== Caenorhabditis elegans fdps-1 (Farnesyl DiPhosphate Synthetase) [O62336] ==

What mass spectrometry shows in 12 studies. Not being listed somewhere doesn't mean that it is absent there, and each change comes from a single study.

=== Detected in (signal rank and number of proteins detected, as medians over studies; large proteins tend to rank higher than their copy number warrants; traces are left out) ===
  whole animal  rank 2300 of 5500 (2 studies, 2100 to 2600)
  whole body  rank 2600 of 5100 (3 studies, 2400 to 3000)
  young adult  rank 2600 of 4900 (1 study)
  whole organism  rank 3000 of 5100 (3 studies, 1500 to 3500)

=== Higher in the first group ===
  insoluble protein aggregates from Caenorhabditis elegans; day 6 vs day 0, wild type: 2x (n=3)
  insoluble fraction of lysate from non-synchronized hsp-17 deletion Caenorhabditis elegans heated at 37 °C; added Sip1 vs no added chaperone: 1.7x (n=4)
  1-day-old adult Caenorhabditis elegans wild-type worms; cisplatin (300 ug/ml, 6 h) vs untreated: 1.5x (n=4)

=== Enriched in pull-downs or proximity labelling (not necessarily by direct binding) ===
  antiserum co-immunoprecipitations from lysate of mixed-stage Caenorhabditis elegans worms; Sip1 pull-down vs pre-immune serum control, at 37 °C: 3.3x (n=3)
  antiserum co-immunoprecipitations from lysate of mixed-stage Caenorhabditis elegans worms; Hsp16.2 pull-down vs pre-immune serum control, at 37 °C: 3.3x (n=3)